== FA 20:5;2O ==

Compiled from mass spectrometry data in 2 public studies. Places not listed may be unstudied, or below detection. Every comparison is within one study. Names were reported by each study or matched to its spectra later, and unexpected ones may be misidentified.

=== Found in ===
* liver (Mus musculus) | 1 study

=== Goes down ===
* Alport syndrome vs healthy control — urine of adult human donors — 4.2× (n=20)
* diabetic kidney disease vs healthy control — urine of adult human donors — 4.2× (n=15)